**SEC31A (SEC31 homolog A, COPII coat complex component) in Macaca fascicularis**

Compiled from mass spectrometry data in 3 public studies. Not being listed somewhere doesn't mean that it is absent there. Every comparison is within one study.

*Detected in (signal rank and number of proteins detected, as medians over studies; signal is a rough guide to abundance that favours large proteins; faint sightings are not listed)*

• liver  rank 680 of 4300 (1 study)
• spinal cord  rank 1000 of 5200 (1 study)
• cerebral cortex  rank 1200 of 5300 (1 study)

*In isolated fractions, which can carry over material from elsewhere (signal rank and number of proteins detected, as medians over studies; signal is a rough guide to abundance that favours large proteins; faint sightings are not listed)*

• cerebral cortex, synaptosomes  rank 1700 of 7900 (1 study)